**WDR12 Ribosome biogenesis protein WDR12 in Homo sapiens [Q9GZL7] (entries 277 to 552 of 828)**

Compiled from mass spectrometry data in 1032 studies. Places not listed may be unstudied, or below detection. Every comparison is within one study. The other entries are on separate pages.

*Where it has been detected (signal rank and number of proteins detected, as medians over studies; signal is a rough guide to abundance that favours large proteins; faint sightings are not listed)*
T cells [rank 1300 of 3900 (6 studies, 540 to 2300)]
MM.1S cells [rank 1600 of 5600 (8 studies, middle half 1400 to 1900)]
ChiPS4 cells [rank 1300 of 3900 (1 study)]
iPSC-derived cardiomyocytes [rank 1700 of 6400 (4 studies, 1300 to 2300)]
osteoblasts [rank 1800 of 7100 (1 study)]
Huh7 cells (Homo sapiens with Zika virus) [rank 910 of 1800 (1 study)]
H441 cells [rank 1900 of 7600 (3 studies, 1000 to 2200)]
KARPAS-45 cells [rank 1200 of 3400 (1 study)]
RH36 cells [rank 1400 of 4300 (1 study)]
PC-3 cells [rank 1700 of 6400 (9 studies, middle half 1600 to 1900)]
HCCLM3 cells [rank 1600 of 5800 (1 study)]
LNCaP cells [rank 1500 of 5000 (8 studies, middle half 1100 to 2100)]
Capan-2 cells [rank 1500 of 4900 (1 study)]
H1944 cells [rank 1100 of 2700 (1 study)]
dermal microvascular endothelial cells [rank 1800 of 6700 (2 studies, 1500 to 2000)]
peripheral blood leukemia cells [rank 1600 of 5600 (3 studies, 1500 to 1700)]
RPE1 cells [rank 1500 of 4600 (3 studies, 940 to 2100)]
SK-MEL-239 cells [rank 1500 of 4700 (1 study)]
ventricular zone [rank 1100 of 2600 (1 study)]
MCF10A cells [rank 1500 of 4500 (10 studies, middle half 1200 to 1800)]
MAST109 cells [rank 2000 of 8700 (1 study)]
lymphoblastoid cells [rank 1300 of 3600 (2 studies, 940 to 1700)]
SaOS-2 cells [rank 1600 of 5400 (2 studies, 460 to 2800)]
Huh7 cells (Homo sapiens with Poliovirus) [rank 930 of 1800 (1 study)]
skeletal muscle fibers [rank 1200 of 3200 (1 study)]
CHP-212 cells [rank 960 of 1900 (1 study)]
AML cells [rank 1700 of 5800 (4 studies, 1500 to 1800)]
HaCaT cells (Homo sapiens with Human alphaherpesvirus 1) [rank 1700 of 5800 (1 study)]
peripheral blood AML blasts [rank 1700 of 5500 (1 study)]
IGROV1 cells [rank 1600 of 5200 (1 study)]
LNCaP AI cells [rank 1800 of 6700 (1 study)]
testis [rank 1700 of 5700 (1 study)]
iPSC-derived cardioids [rank 1500 of 4600 (1 study)]
MCF7 and T47D cells [rank 1900 of 7400 (1 study)]
peripheral blood leukocytes [rank 1400 of 4100 (1 study)]
KCNR cells [rank 2100 of 8700 (1 study)]
K029A cells [rank 1800 of 6600 (1 study)]
QBI-293 cells [rank 1900 of 7000 (1 study)]
A375R cells [rank 1700 of 5600 (1 study)]
MDA-MB-231 cells [rank 1500 of 4500 (37 studies, middle half 1200 to 2000)]
OVCAR-8 cells [rank 1800 of 6000 (3 studies, 1300 to 2600)]
NIH:OVCAR-3 cells [rank 1600 of 4900 (1 study)]
OECM-1 cells [rank 1900 of 6700 (1 study)]
THP-1 macrophages [rank 1700 of 5200 (6 studies, 1400 to 2000)]
SW480 and SW620 cells [rank 1400 of 3700 (1 study)]
pericytes (Homo sapiens with Severe acute respiratory syndrome coronavirus 2) [rank 1900 of 6500 (1 study)]
hTERT RPE-1 cells [rank 2000 of 7100 (3 studies, 1400 to 2300)]
A549 cells (Homo sapiens with Severe acute respiratory syndrome coronavirus 2) [rank 1400 of 3600 (3 studies, 1100 to 1800)]
CD8+ T cells [rank 1300 of 2900 (1 study)]
C3A cells [rank 1400 of 3400 (1 study)]
mesenchymal stem cells [rank 2000 of 6900 (2 studies, 1400 to 2600)]
neural progenitor cells [rank 2000 of 7300 (3 studies, 1100 to 3000)]
kidney tubular epithelial cells [rank 2300 of 9200 (1 study)]
astrocytes (Homo sapiens with Severe acute respiratory syndrome coronavirus 2) [rank 1800 of 5600 (1 study)]
BT-549 cells [rank 1800 of 5900 (4 studies, 1300 to 2100)]
HaCaT cells [rank 1300 of 3200 (8 studies, middle half 1100 to 1500)]
D283 Med cells [rank 2300 of 9600 (1 study)]
Mast97 cells [rank 2200 of 8700 (1 study)]
luminal progenitor cells [rank 1800 of 5800 (1 study)]
Huh7 xenograft tumor (Homo sapiens with Mus musculus) [rank 1600 of 4400 (1 study)]
breast cell lines [rank 1200 of 2300 (1 study)]
MV4-11 cells [rank 1900 of 6300 (6 studies, 1100 to 2900)]
mammary epithelial and breast cancer cell lines [rank 1600 of 4300 (1 study)]
lung [rank 2300 of 8800 (3 studies, 1600 to 4900)]
urothelial tumoroids [rank 1500 of 3800 (1 study)]
coronary artery endothelial cells [rank 1700 of 4700 (3 studies, 1600 to 2600)]
umbilical cord blood [rank 1100 of 2200 (1 study)]
U251 cells [rank 1800 of 5400 (3 studies, 840 to 2400)]
HSB-2 cells [rank 1400 of 3300 (1 study)]
thymus [rank 1400 of 3100 (1 study)]
Caki-2 cells [rank 1400 of 3300 (1 study)]
NCM460 cells [rank 900 of 1300 (1 study)]
Huh1 cells [rank 1900 of 5900 (2 studies, 1800 to 2000)]
CD34+ bone marrow cells [rank 1600 of 4100 (1 study)]
meibomian gland carcinoma cells [rank 1500 of 3800 (1 study)]
bladder cancer cell lines [rank 1700 of 4900 (1 study)]
Panc 10.05 cells [rank 1800 of 5500 (1 study)]
A-498 cells [rank 1800 of 5300 (2 studies, 1300 to 2400)]
memory T cells [rank 1800 of 5500 (1 study)]
NCH82 cells [rank 1300 of 2600 (1 study)]
medulloblastoma [rank 2200 of 7700 (2 studies, 1900 to 2500)]
OMM2.5 cells [rank 1400 of 3400 (1 study)]
H1299 cells [rank 2100 of 7300 (3 studies, 2100 to 3800)]
IMR-32 cells [rank 1400 of 3200 (1 study)]
Caki-1 cells [rank 1400 of 3400 (1 study)]
pancreatic stellate cells [rank 1600 of 4200 (1 study)]
MOLT-4 cells [rank 1900 of 5600 (2 studies, 1200 to 2600)]
ovarian tumor [rank 2100 of 7300 (3 studies, 2100 to 2400)]
HFFF-TERT fibroblasts [rank 2100 of 6900 (2 studies)]
HPDE cells [rank 1300 of 2500 (1 study)]
NBL-S cells [rank 1600 of 3900 (1 study)]
HFFF-TERT fibroblasts (Homo sapiens with human cytomegalovirus) [rank 1900 of 5800 (1 study)]
colon organoids [rank 1700 of 4800 (2 studies, 1500 to 2000)]
C-33 A cells [rank 930 of 1400 (1 study)]
A1847 cells [rank 1700 of 4400 (1 study)]
naive T cells [rank 1800 of 5400 (1 study)]
H1792 cells [rank 1400 of 2900 (1 study)]
H1975 cells [rank 1400 of 3000 (1 study)]
coronary artery smooth muscle cells [rank 1600 of 4000 (1 study)]
B cells [rank 1800 of 4900 (2 studies, 1100 to 2500)]
CD8+ CAR-T cells [rank 2000 of 6400 (1 study)]
fibroblasts (Homo sapiens with Murine respirovirus) [rank 2200 of 7300 (1 study)]
HFFF-TERT fibroblasts (Homo sapiens with Vaccinia virus) [rank 2100 of 6900 (2 studies, 2000 to 2200)]
22Rv1 cells [rank 1800 of 5100 (8 studies, middle half 1300 to 2400)]
LN-18 cells [rank 1200 of 2300 (1 study)]
NLF cells [rank 1500 of 3600 (1 study)]
adipose-derived stem cells [rank 1400 of 3100 (1 study)]
head and neck squamous cell carcinoma tumor [rank 2500 of 9200 (1 study)]
CHLA-266 cells [rank 1400 of 2700 (1 study)]
iPSC-derived myoblasts [rank 2000 of 5700 (1 study)]
iPSC-derived neurons [rank 2100 of 6600 (5 studies, 990 to 4700)]
786-O cells [rank 1200 of 2200 (1 study)]
MKL-1 cells (Homo sapiens with Merkel cell polyomavirus) [rank 1600 of 3900 (1 study)]
WM-266-4 cells [rank 1300 of 2500 (1 study)]
MDA-MB-468 cells [rank 2000 of 5600 (5 studies, 1800 to 2500)]
urothelial cells (Homo sapiens with BK polyomavirus) [rank 2300 of 7500 (1 study)]
kidney organoids [rank 1700 of 4200 (1 study)]
NUGC cells [rank 1300 of 2200 (1 study)]
BEAS-2B cells [rank 1900 of 5100 (2 studies, 1500 to 2400)]
MKN cells [rank 1300 of 2200 (1 study)]
patient-derived tumoroids [rank 2200 of 6600 (1 study)]
H4 cells [rank 1900 of 5100 (1 study)]
SK-BR-3 cells [rank 2000 of 5600 (3 studies, 490 to 3600)]
LN-229 cells [rank 1500 of 2900 (1 study)]
MCF7-TR cells [rank 1500 of 3100 (1 study)]
MDA-MB-231-LM2 cells [rank 2000 of 5600 (1 study)]
OVSAHO cells [rank 1900 of 5000 (1 study)]
skin tumor [rank 2200 of 6500 (1 study)]
liver sinusoidal endothelial cells [rank 2300 of 6800 (1 study)]
DKFZ-BT66 cells [rank 2100 of 5700 (1 study)]
NCI-H660 cells [rank 2700 of 9500 (1 study)]
foreskin fibroblasts [rank 2400 of 7200 (1 study)]
HSMM-C3 cells [rank 1800 of 4100 (1 study)]
H1688 cells [rank 1300 of 2200 (1 study)]
medulloblastoma tumor [rank 2600 of 8300 (1 study)]
DU145 cells [rank 2200 of 6200 (2 studies)]
HLE-B3 cells [rank 1900 of 4600 (1 study)]
mesangial cells [rank 2400 of 6800 (1 study)]
SUIT-2.028 cells [rank 1200 of 1700 (1 study)]
PL45 cells [rank 1400 of 2500 (1 study)]
cancer-associated fibroblasts [rank 2400 of 6700 (2 studies, 1600 to 3100)]
brain endothelial cells [rank 2700 of 8500 (1 study)]
SUIT-2 cells [rank 1400 of 2300 (2 studies, 1300 to 1500)]
LNCaP-abl cells [rank 1300 of 1900 (1 study)]
BxPC-3 cells [rank 1700 of 3300 (3 studies, 1400 to 1700)]
iPSC-derived endothelial cells [rank 2400 of 6700 (1 study)]
iPSC-derived astrocytes (Homo sapiens with JC polyomavirus) [rank 2500 of 7600 (1 study)]
umbilical vein endothelial cells [rank 2200 of 5600 (4 studies, 1100 to 3000)]
epidermal keratinocytes [rank 1700 of 3400 (2 studies, 920 to 2500)]
midbrain organoids [rank 2300 of 6300 (1 study)]
HFF-1 cells (Homo sapiens with Human betaherpesvirus 5) [rank 2100 of 5100 (1 study)]
AML blasts [rank 2200 of 5800 (2 studies, 1900 to 2600)]
T47D cells [rank 2200 of 5700 (4 studies, 1700 to 3000)]
enteroids [rank 2400 of 6300 (1 study)]
trophoblast stem cells [rank 2100 of 5200 (2 studies, 1800 to 2500)]
urothelial cells [rank 2600 of 7500 (1 study)]
BT-474 cells [rank 2300 of 5800 (4 studies, 1500 to 2600)]
RT-112 cells [rank 1500 of 2600 (2 studies, 1300 to 1700)]
HUVEC [rank 2400 of 6500 (5 studies, 1800 to 2800)]
HCT-15 cells [rank 2300 of 5900 (2 studies, 2000 to 2600)]
Hs 766T cells [rank 1500 of 2400 (2 studies, 1300 to 1600)]
OCI-Ly1 cells [rank 2700 of 7900 (1 study)]
1BR3-hTERT cells [rank 2600 of 7400 (1 study)]
iPSC-derived retinal pigment epithelium [rank 2600 of 7600 (1 study)]
induced neurons [rank 2500 of 7000 (4 studies, 1800 to 3300)]
HBLAK cells [rank 1500 of 2400 (1 study)]
keratinocytes [rank 2000 of 4200 (4 studies, 930 to 2400)]
trophectoderm stem cells [rank 1700 of 3000 (1 study)]
PeTa cells [rank 1800 of 3700 (1 study)]
JSQ-3 cells [rank 1700 of 3300 (1 study)]
SK-OV-3 cells [rank 2100 of 4800 (3 studies, 2000 to 2800)]
OKF6/TERT1 cells [rank 2000 of 4100 (1 study)]
lung microvascular endothelial cells [rank 2100 of 4600 (1 study)]
cortical plate [rank 1600 of 2600 (1 study)]
cortical organoids [rank 2300 of 5400 (2 studies, 1700 to 2900)]
iPSC-derived midbrain progenitor cells [rank 2500 of 6700 (1 study)]
liver metastasis [rank 2600 of 7000 (1 study)]
TT cells [rank 2800 of 8100 (1 study)]
iPSC-derived neuronal cells [rank 2700 of 7600 (1 study)]
renal proximal tubular epithelial cells (Homo sapiens with BK polyomavirus) [rank 2700 of 7500 (1 study)]
WaGa cells (Homo sapiens with Merkel cell polyomavirus) [rank 2000 of 4200 (1 study)]
CD34+ hematopoietic stem/progenitor cells [rank 2600 of 7000 (1 study)]
DAOY cells [rank 2400 of 5900 (2 studies, 1900 to 3000)]
astrocytes [rank 2200 of 4800 (2 studies, 1800 to 2600)]
iPSC-derived neural cells [rank 2900 of 8300 (1 study)]
triple-negative breast cancer cells [rank 1500 of 2300 (1 study)]
peripheral blood mononuclear cells [rank 2400 of 5900 (3 studies, 1600 to 2900)]
HGEK-16 gingival keratinocytes (Homo sapiens with Aggregatibacter actinomycetemcomitans) [rank 1800 of 3300 (1 study)]
aortic endothelial cells [rank 3000 of 8600 (1 study)]
SU-DIPGXIII cells [rank 1600 of 2600 (1 study)]
HFF-1 cells [rank 2700 of 7200 (2 studies, 2200 to 3200)]
colorectal tumor [rank 2500 of 6100 (3 studies, 2000 to 2600)]
choroid plexus organoids [rank 2500 of 6300 (1 study)]
iPSC-derived macrophages [rank 3100 of 9100 (1 study)]
ARPE-19 cells [rank 2600 of 6600 (2 studies, 2500 to 2700)]
AC16 cells [rank 2600 of 6500 (2 studies, 1600 to 3500)]
Ishikawa cells [rank 2400 of 5400 (2 studies, 1300 to 3400)]
glioblastoma primary cells [rank 1800 of 3200 (1 study)]
glioma stem cells [rank 3000 of 8500 (2 studies, 2400 to 3600)]
MRC-5 cells [rank 2300 of 4700 (2 studies, 1200 to 3300)]
cerebral organoids [rank 2600 of 6500 (6 studies, 1200 to 4300)]
renal proximal tubular epithelial cells [rank 2900 of 7500 (1 study)]
activated CD4+ T cells [rank 1900 of 3400 (1 study)]
KURAMOCHI cells [rank 2400 of 5100 (1 study)]
exocrine pancreas [rank 2700 of 6700 (1 study)]
kidney endothelial cells [rank 3100 of 8500 (1 study)]
HMEC-1 cells [rank 2000 of 3300 (1 study)]
HFFF2 cells (Homo sapiens with Human betaherpesvirus 5) [rank 2800 of 6800 (1 study)]
HGEK-16 gingival keratinocytes [rank 1900 of 3100 (1 study)]
epidermis of skin equivalent [rank 2100 of 3700 (1 study)]
KMS-34 cells [rank 2300 of 4700 (1 study)]
CaOV3 cells [rank 2400 of 5000 (1 study)]
IMR-90 cells [rank 3000 of 7500 (1 study)]
hepatic stellate cells [rank 2800 of 6400 (1 study)]
limbal epithelial stem cells [rank 2200 of 4100 (1 study)]
lung endothelial cells [rank 3200 of 8500 (1 study)]
endothelial colony forming cells [rank 3200 of 8300 (1 study)]
HGEK-16 gingival keratinocytes (Homo sapiens with Aggregatibacter aphrophilus with Aggregatibacter actinomycetemcomitans) [rank 2000 of 3300 (1 study)]
cardiac organoids [rank 2800 of 6600 (1 study)]
MUTZ-3 cells [rank 2200 of 4200 (1 study)]
lung tumor [rank 2800 of 6600 (3 studies, 2200 to 4000)]
pancreatic tumor [rank 3200 of 8200 (2 studies, 2900 to 3500)]
left ventricle [rank 2900 of 6700 (2 studies, 2200 to 3500)]
HGEK-16 gingival keratinocytes (Homo sapiens with Aggregatibacter aphrophilus) [rank 2000 of 3300 (1 study)]
intrahepatic cholangiocarcinoma cell lines [rank 1800 of 2700 (1 study)]
EBC-1 cells [rank 3000 of 7100 (1 study)]
liver endothelial cells [rank 3200 of 8400 (1 study)]
pancreas [rank 2600 of 5400 (2 studies, 1900 to 3300)]
brain microvascular endothelial cells [rank 2500 of 4900 (5 studies, 2000 to 2900)]
fibroblasts (Homo sapiens with human cytomegalovirus) [rank 2900 of 6600 (1 study)]
cardiac endothelial cells [rank 3300 of 8400 (1 study)]
endothelial cells [rank 2300 of 4300 (1 study)]
granulosa cells [rank 2600 of 5200 (2 studies, 2500 to 2600)]
intracellular in epithelial cells (Pseudomonas aeruginosa with Homo sapiens) [rank 2300 of 4200 (1 study)]
pleura [rank 2700 of 5500 (1 study)]
intestinal epithelial cell monolayers [rank 2700 of 5500 (1 study)]
pancreatic duct-like organoids [rank 2600 of 5200 (2 studies, 2500 to 2700)]
telencephalic organoids [rank 2800 of 5900 (1 study)]
QH cells [rank 2200 of 3500 (1 study)]
Tig120 fibroblasts [rank 2100 of 3500 (1 study)]
SNU-387 cells [rank 2900 of 6300 (2 studies, 2700 to 3100)]
RPTEC/TERT1 cells [rank 2100 of 3300 (2 studies, 1600 to 2600)]
induced regulatory T cells [rank 2200 of 3500 (1 study)]
HFFF-TERT fibroblasts (Homo sapiens with Human betaherpesvirus 5) [rank 3100 of 7000 (2 studies, 2000 to 4100)]
prostate tumor orthograft (Homo sapiens with Mus musculus) [rank 2000 of 3000 (1 study)]
lung adenocarcinoma cells [rank 3100 of 7100 (2 studies, 410 to 5900)]
CD3+ T cells [rank 2100 of 3100 (1 study)]
organotypic epidermis [rank 3100 of 6700 (1 study)]
C-28/I2 cells [rank 2300 of 3800 (1 study)]
low-grade serous ovarian carcinoma cell lines [rank 2800 of 5500 (1 study)]
skin fibroblasts [rank 2500 of 4500 (6 studies, 1800 to 4400)]
internal thoracic artery endothelial cells [rank 2100 of 3000 (1 study)]
VCaP cells [rank 3000 of 6300 (2 studies, 2700 to 3300)]
chronic lymphocytic leukemia cells [rank 2300 of 3600 (2 studies, 1900 to 2600)]
UPMD2 cells [rank 2100 of 3200 (1 study)]
dental pulp stem cells [rank 2500 of 4400 (1 study)]
liver spheroids [rank 2900 of 5900 (1 study)]
conventional CD4+ T cells [rank 2100 of 3000 (1 study)]
iPSC-derived podocytes [rank 2200 of 3400 (1 study)]
KGN cells [rank 2400 of 4100 (3 studies, 2400 to 2700)]
esophagus [rank 3000 of 5900 (2 studies, 2600 to 3300)]
HEK293A cells [rank 2500 of 4400 (1 study)]
blood outgrowth endothelial cells [rank 3500 of 8300 (1 study)]
UPMM3 cells [rank 2200 of 3200 (1 study)]
breast [rank 3000 of 5900 (1 study)]
valve interstitial cells [rank 3400 of 7600 (1 study)]
differentiated neural progenitor cells [rank 3000 of 5900 (1 study)]
MFM223 and MDA-MB-231 cells [rank 3300 of 6900 (1 study)]
brain organoids (Homo sapiens with Oropouche virus) [rank 2800 of 5200 (1 study)]
kidney tubules [rank 2800 of 5000 (1 study)]
SK-N-SH cells (Homo sapiens with Severe acute respiratory syndrome coronavirus 2) [rank 2700 of 4600 (1 study)]
iPSC-derived astrocytes [rank 3300 of 6800 (4 studies, 2800 to 4200)]
synovial membrane [rank 3300 of 7000 (1 study)]
rectal cancer [rank 2500 of 4000 (1 study)]
AC16 cells (Homo sapiens with Severe acute respiratory syndrome coronavirus 2) [rank 2700 of 4400 (1 study)]
bronchial epithelial cells (Homo sapiens with Severe acute respiratory syndrome-related coronavirus) [rank 3000 of 5400 (1 study)]